EFEMP1 EGF containing fibulin extracellular matrix protein 1 in Bos taurus

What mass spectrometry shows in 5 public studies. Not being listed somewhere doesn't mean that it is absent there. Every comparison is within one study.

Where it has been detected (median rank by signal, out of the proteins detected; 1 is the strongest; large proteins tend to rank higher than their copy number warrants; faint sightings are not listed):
vitreous humor  no. 120 of 1200 (1 study)
rumen epithelium  no. 1100 of 3000 (1 study)
corpus luteum  no. 960 of 1700 (1 study)

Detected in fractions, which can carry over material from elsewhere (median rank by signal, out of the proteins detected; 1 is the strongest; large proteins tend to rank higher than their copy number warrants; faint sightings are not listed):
vitreous humor, extracellular vesicles  no. 20 of 970 (1 study)
ovarian medulla, decellularized extracellular matrix  no. 180 of 2200 (1 study)
ovarian cortex, decellularized extracellular matrix  no. 180 of 1900 (1 study)
oviduct, decellularized extracellular matrix  no. 440 of 2500 (1 study)

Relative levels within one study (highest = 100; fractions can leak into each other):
ovarian medulla decellularized extracellular matrix 100, ovarian cortex decellularized extracellular matrix 95, oviduct decellularized extracellular matrix 34, endometrium decellularized extracellular matrix 9

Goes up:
injury plus cytokines vs untreated — culture medium of knee articular cartilage explants from 1-2-week-old calves — 2.4× (n=3)
dexamethasone vs untreated — culture medium of knee articular cartilage explants from 1-2-week-old calves — 2.2× (n=3)
dexamethasone vs none, both with injury plus cytokines — culture medium of knee articular cartilage explants from 1-2-week-old calves — 1.9× (n=3)
estrous cycle day 8-12 vs day 5-7 — corpus luteum of German Fleckvieh dairy cows — 2× (n=8)

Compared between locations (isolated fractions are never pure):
endometrium vs oviduct — Bos taurus decellularized extracellular matrix — 3.3× lower (n=10)